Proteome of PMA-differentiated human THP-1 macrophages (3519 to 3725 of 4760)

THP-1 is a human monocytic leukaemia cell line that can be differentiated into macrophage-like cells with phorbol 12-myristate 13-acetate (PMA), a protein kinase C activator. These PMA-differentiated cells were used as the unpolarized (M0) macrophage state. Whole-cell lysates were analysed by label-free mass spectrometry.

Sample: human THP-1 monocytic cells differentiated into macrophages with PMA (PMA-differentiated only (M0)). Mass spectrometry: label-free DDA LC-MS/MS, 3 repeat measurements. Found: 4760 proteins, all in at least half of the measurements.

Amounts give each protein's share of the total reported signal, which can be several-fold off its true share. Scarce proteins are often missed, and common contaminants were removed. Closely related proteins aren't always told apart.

| Symbol | Protein name | Amount (ppm) |
| --- | --- | --- |
| HLA-E | HLA class I histocompatibility antigen, alpha chain E | 6.6 |
| AGPAT3 | 1-acyl-sn-glycerol-3-phosphate acyltransferase gamma | 6.6 |
| IWS1 | Protein IWS1 homolog | 6.6 |
| AK4 | Adenylate kinase 4, mitochondrial | 6.6 |
| KBTBD11 | Kelch repeat and BTB domain-containing protein 11 | 6.6 |
| YIPF4 | Protein YIPF4 | 6.6 |
| MRPL55 | Large ribosomal subunit protein mL55 | 6.6 |
| ISOC2 | Isochorismatase domain-containing protein 2 | 6.5 |
| EXOC1 | Exocyst complex component 1 | 6.5 |
| MRPS5 | Small ribosomal subunit protein uS5m | 6.5 |
| DBR1 | Lariat debranching enzyme | 6.5 |
| PITHD1 | PITH domain-containing protein 1 | 6.5 |
| CHST11 | Carbohydrate sulfotransferase 11 | 6.5 |
| EHBP1L1 | EH domain-binding protein 1-like protein 1 | 6.5 |
| DPYD | Dihydropyrimidine dehydrogenase [NADP(+)] | 6.5 |
| ALDH4A1 | Delta-1-pyrroline-5-carboxylate dehydrogenase, mitochondrial | 6.5 |
| NDC1 | Nucleoporin NDC1 | 6.5 |
| GOSR1 | Golgi SNAP receptor complex member 1 | 6.5 |
| CEPT1 | Choline/ethanolaminephosphotransferase 1 | 6.4 |
| CEP43 | Centrosomal protein 43 | 6.4 |
| DOK1 | Docking protein 1 | 6.4 |
| GSDME | Gasdermin-E | 6.4 |
| ACYP2 | Acylphosphatase-2 | 6.4 |
| NUDT19 | Acyl-coenzyme A diphosphatase NUDT19 | 6.4 |
| SASH3 | SAM and SH3 domain-containing protein 3 | 6.4 |
| CD2BP2 | CD2 antigen cytoplasmic tail-binding protein 2 | 6.4 |
| TTC39C | Tetratricopeptide repeat protein 39C | 6.4 |
| MRPL18 | Large ribosomal subunit protein uL18m | 6.4 |
| DHODH | Dihydroorotate dehydrogenase (quinone), mitochondrial | 6.4 |
| DNAAF10 | Dynein axonemal assembly factor 10 | 6.4 |
| POLR1D | DNA-directed RNA polymerases I and III subunit RPAC2 | 6.4 |
| APLP2 | Amyloid beta precursor like protein 2 | 6.4 |
| MYH14 | Myosin-14 | 6.3 |
| ZCCHC8 | Zinc finger CCHC domain-containing protein 8 | 6.3 |
| TARBP1 | tRNA (guanosine(18)-2'-O)-methyltransferase TARBP1 | 6.3 |
| DNAJC17 | DnaJ homolog subfamily C member 17 | 6.3 |
| BCL2 | Apoptosis regulator Bcl-2 | 6.3 |
| BRD2 | Bromodomain-containing protein 2 | 6.3 |
| ZBED1 | E3 SUMO-protein ligase ZBED1 | 6.3 |
| ZBTB8OS | Protein archease | 6.3 |
| NPL | N-acetylneuraminate lyase | 6.3 |
| NLRX1 | NLR family member X1 | 6.3 |
| GPA33 | Cell surface A33 antigen | 6.3 |
| NIN | Ninein | 6.2 |
| ADAP1 | Arf-GAP with dual PH domain-containing protein 1 | 6.2 |
| PPP2R5E | Serine/threonine-protein phosphatase 2A 56 kDa regulatory subunit epsilon isoform | 6.2 |
| CDC16 | Cell division cycle protein 16 homolog | 6.2 |
| PPOX | Protoporphyrinogen oxidase | 6.2 |
| NOP9 | Nucleolar protein 9 | 6.2 |
| METTL16 | RNA N(6)-adenosine-methyltransferase METTL16 | 6.2 |
| CRYBB1 | Beta-crystallin B1 | 6.2 |
| CD209 | CD209 antigen | 6.2 |
| GBP4 | Guanylate-binding protein 4 | 6.2 |
| TYK2 | Non-receptor tyrosine-protein kinase TYK2 | 6.2 |
| PRKAR2B | cAMP-dependent protein kinase type II-beta regulatory subunit | 6.2 |
| S100A9 | Protein S100-A9 | 6.2 |
| RTF2 | Replication termination factor 2 | 6.2 |
| POLR1F | DNA-directed RNA polymerase I subunit RPA43 | 6.2 |
| P2RX4 | P2X purinoceptor 4 | 6.2 |
| N4BP1 | NEDD4-binding protein 1 | 6.2 |
| MIA2 | Melanoma inhibitory activity protein 2 | 6.2 |
| COG7 | Conserved oligomeric Golgi complex subunit 7 | 6.1 |
| ICAM3 | Intercellular adhesion molecule 3 | 6.1 |
| MRPL10 | Large ribosomal subunit protein uL10m | 6.1 |
| VPS39 | Vam6/Vps39-like protein | 6.1 |
| PPAN | Suppressor of SWI4 1 homolog | 6.1 |
| UBE4A | Ubiquitin conjugation factor E4 A | 6.1 |
| PARN | Poly(A)-specific ribonuclease PARN | 6.1 |
| TTYH3 | Protein tweety homolog 3 | 6.1 |
| RCN2 | Reticulocalbin-2 | 6.1 |
| MIOS | GATOR2 complex protein MIOS | 6.1 |
| CTTNBP2NL | CTTNBP2 N-terminal-like protein | 6.1 |
| SLC38A10 | Solute carrier family 38 member 10 | 6.1 |
| CDC27 | Cell division cycle protein 27 homolog | 6.1 |
| CERS6 | Ceramide synthase 6 | 6.1 |
| TJAP1 | Tight junction-associated protein 1 | 6.1 |
| CD70 | CD70 antigen | 6.1 |
| ARL2BP | ADP-ribosylation factor-like protein 2-binding protein | 6 |
| TMEM263 | Transmembrane protein 263 | 6 |
| HOOK3 | Protein Hook homolog 3 | 6 |
| MDC1 | Mediator of DNA damage checkpoint protein 1 | 6 |
| LRCH1 | Leucine-rich repeat and calponin homology domain-containing protein 1 | 6 |
| PARL | Presenilin-associated rhomboid-like protein, mitochondrial | 6 |
| RUNX1 | Runt-related transcription factor 1 | 6 |
| B3GAT3 | Galactosylgalactosylxylosylprotein 3-beta-glucuronosyltransferase 3 | 6 |
| PPP2R5C | Serine/threonine-protein phosphatase 2A 56 kDa regulatory subunit gamma isoform | 6 |
| XRN1 | 5'-3' exoribonuclease 1 | 6 |
| CMC1 | COX assembly mitochondrial protein homolog | 6 |
| HLA-F | HLA class I histocompatibility antigen, alpha chain F | 6 |
| MCAT | Malonyl-CoA-acyl carrier protein transacylase, mitochondrial | 6 |
| RASSF5 | Ras association domain-containing protein 5 | 6 |
| EDEM3 | ER degradation-enhancing alpha-mannosidase-like protein 3 | 6 |
| PQBP1 | Polyglutamine-binding protein 1 | 5.9 |
| COG5 | Conserved oligomeric Golgi complex subunit 5 | 5.9 |
| SMG8 | Nonsense-mediated mRNA decay factor SMG8 | 5.9 |
| DAGLB | Diacylglycerol lipase-beta | 5.9 |
| PLGRKT | Plasminogen receptor (KT) | 5.9 |
| MAP1LC3B | Microtubule-associated protein 1 light chain 3 beta | 5.9 |
| EIF4E2 | Eukaryotic translation initiation factor 4E type 2 | 5.9 |
| RAB11FIP1 | Rab11 family-interacting protein 1 | 5.9 |
| EBI3 | Interleukin-27 subunit beta | 5.9 |
| AGAP2 | Arf-GAP with GTPase, ANK repeat and PH domain-containing protein 2 | 5.9 |
| THOC7 | THO complex subunit 7 | 5.9 |
| MVB12A | Multivesicular body subunit 12A | 5.9 |
| TMA16 | Translation machinery-associated protein 16 | 5.9 |
| MFN2 | Mitofusin-2 | 5.9 |
| SNUPN | Snurportin-1 | 5.9 |
| SLC44A1 | Choline transporter-like protein 1 | 5.9 |
| VIPAS39 | Spermatogenesis-defective protein 39 homolog | 5.9 |
| SSU72 | RNA polymerase II subunit A C-terminal domain phosphatase SSU72 | 5.9 |
| MPDU1 | Mannose-P-dolichol utilization defect 1 protein | 5.9 |
| PANK4 | 4'-phosphopantetheine phosphatase | 5.9 |
| COG3 | Conserved oligomeric Golgi complex subunit 3 | 5.8 |
| NFYB | Nuclear transcription factor Y subunit beta | 5.8 |
| RNGTT | mRNA-capping enzyme | 5.8 |
| HMGN1 | Non-histone chromosomal protein HMG-14 | 5.8 |
| KLC4 | Kinesin light chain 4 | 5.8 |
| LRRC8A | Volume-regulated anion channel subunit LRRC8A | 5.8 |
| SLX9 | Ribosome biogenesis protein SLX9 homolog | 5.8 |
| APH1A | Gamma-secretase subunit APH-1A | 5.8 |
| DHPS | Deoxyhypusine synthase | 5.8 |
| LPCAT1 | Lysophosphatidylcholine acyltransferase 1 | 5.8 |
| CD59 | CD59 glycoprotein | 5.7 |
| BUD23 | 18S rRNA (guanine-N(7))-methyltransferase | 5.7 |
| CD58 | Lymphocyte function-associated antigen 3 | 5.7 |
| MYEF2 | Myelin expression factor 2 | 5.7 |
| SYNJ2 | Synaptojanin-2 | 5.7 |
| RPP25 | Ribonuclease P protein subunit p25 | 5.7 |
| NAA30 | N-alpha-acetyltransferase 30 | 5.7 |
| PNPLA6 | Patatin-like phospholipase domain-containing protein 6 | 5.7 |
| AAMDC | Mth938 domain-containing protein | 5.7 |
| RABL3 | Rab-like protein 3 | 5.7 |
| TRIP13 | Pachytene checkpoint protein 2 homolog | 5.7 |
| LAS1L | Ribosomal biogenesis protein LAS1L | 5.7 |
| C19orf25 | UPF0449 protein C19orf25 | 5.7 |
| ALG1 | Chitobiosyldiphosphodolichol beta-mannosyltransferase | 5.7 |
| LLPH | Protein LLP homolog | 5.7 |
| UBE2E1 | Ubiquitin-conjugating enzyme E2 E1 | 5.6 |
| RNF31 | E3 ubiquitin-protein ligase RNF31 | 5.6 |
| MARK3 | MAP/microtubule affinity-regulating kinase 3 | 5.6 |
| TNPO2 | Transportin-2 | 5.6 |
| NOL7 | U3 small nucleolar RNA-associated protein NOL7 | 5.6 |
| RIOK2 | Serine/threonine-protein kinase RIO2 | 5.6 |
| PRMT3 | Protein arginine N-methyltransferase 3 | 5.6 |
| INTS12 | Integrator complex subunit 12 | 5.6 |
| IRF2BPL | Probable E3 ubiquitin-protein ligase IRF2BPL | 5.6 |
| PM20D2 | Xaa-Arg dipeptidase | 5.6 |
| NLE1 | Notchless protein homolog 1 | 5.6 |
| LSP1 | Lymphocyte-specific protein 1 | 5.6 |
| CTDP1 | RNA polymerase II subunit A C-terminal domain phosphatase | 5.6 |
| DNAJC21 | DnaJ homolog subfamily C member 21 | 5.6 |
| EGR2 | E3 SUMO-protein ligase EGR2 | 5.6 |
| UTP23 | rRNA-processing protein UTP23 homolog | 5.6 |
| RAB44 | Ras-related protein Rab-44 | 5.6 |
| MAFG | Transcription factor MafG | 5.5 |
| IFNGR1 | Interferon gamma receptor 1 | 5.5 |
| NCBP3 | Nuclear cap-binding protein subunit 3 | 5.5 |
| NDUFB6 | NADH dehydrogenase [ubiquinone] 1 beta subcomplex subunit 6 | 5.5 |
| PDP1 | [Pyruvate dehydrogenase [acetyl-transferring]]-phosphatase 1, mitochondrial | 5.5 |
| NCKIPSD | NCK-interacting protein with SH3 domain | 5.5 |
| STXBP5 | Syntaxin-binding protein 5 | 5.5 |
| MYD88 | Myeloid differentiation primary response protein MyD88 | 5.5 |
| PUM2 | Pumilio homolog 2 | 5.5 |
| CRYBG1 | Beta/gamma crystallin domain-containing protein 1 | 5.5 |
| UBL7 | Ubiquitin-like protein 7 | 5.5 |
| ETV6 | Transcription factor ETV6 | 5.5 |
| SUMF1 | Formylglycine-generating enzyme | 5.5 |
| ADPRH | ADP-ribosylhydrolase ARH1 | 5.5 |
| C1orf122 | Uncharacterized protein C1orf122 | 5.5 |
| TRAFD1 | TRAF-type zinc finger domain-containing protein 1 | 5.5 |
| ZNF330 | Zinc finger protein 330 | 5.5 |
| NCAPG2 | Condensin-2 complex subunit G2 | 5.4 |
| HSBP1 | Heat shock factor-binding protein 1 | 5.4 |
| CDIPT | CDP-diacylglycerol--inositol 3-phosphatidyltransferase | 5.4 |
| DNM1 | Dynamin-1 | 5.4 |
| POLR2D | DNA-directed RNA polymerase II subunit RPB4 | 5.4 |
| TACC2 | Transforming acidic coiled-coil-containing protein 2 | 5.4 |
| WDR70 | WD repeat-containing protein 70 | 5.4 |
| RNF214 | RING finger protein 214 | 5.4 |
| USP25 | Ubiquitin carboxyl-terminal hydrolase 25 | 5.4 |
| C1orf52 | UPF0690 protein C1orf52 | 5.4 |
| MCL1 | Induced myeloid leukemia cell differentiation protein Mcl-1 | 5.4 |
| COA3 | Cytochrome c oxidase assembly factor 3 homolog, mitochondrial | 5.3 |
| JAK2 | Tyrosine-protein kinase JAK2 | 5.3 |
| ERO1B | ERO1-like protein beta | 5.3 |
| ALG11 | GDP-Man:Man(3)GlcNAc(2)-PP-Dol alpha-1,2-mannosyltransferase | 5.3 |
| NOP53 | Ribosome biogenesis protein NOP53 | 5.3 |
| NUDT9 | ADP-ribose pyrophosphatase, mitochondrial | 5.3 |
| RIPK2 | Receptor-interacting serine/threonine-protein kinase 2 | 5.3 |
| NXN | Nucleoredoxin | 5.3 |
| CAMK2A | Calcium/calmodulin-dependent protein kinase type II subunit alpha | 5.3 |
| AFF4 | AF4/FMR2 family member 4 | 5.3 |
| DNAAF5 | Dynein axonemal assembly factor 5 | 5.3 |
| COQ8A | Atypical kinase COQ8A, mitochondrial | 5.3 |
| AATF | Protein AATF | 5.3 |
| LYRM7 | Complex III assembly factor LYRM7 | 5.3 |
| ENO2 | Gamma-enolase | 5.3 |
| MROH1 | Maestro heat-like repeat-containing protein family member 1 | 5.3 |
| TTC9C | Tetratricopeptide repeat protein 9C | 5.3 |
| IP6K1 | Inositol hexakisphosphate kinase 1 | 5.3 |
| QPCTL | Glutaminyl-peptide cyclotransferase-like protein | 5.2 |
| HMGN5 | High mobility group nucleosome-binding domain-containing protein 5 | 5.2 |
| TRAF1 | TNF receptor-associated factor 1 | 5.2 |
| RBM5 | RNA-binding protein 5 | 5.2 |
| CDC26 | Anaphase-promoting complex subunit CDC26 | 5.2 |
| DUSP12 | Dual specificity protein phosphatase 12 | 5.2 |
| PELO | Protein pelota homolog | 5.2 |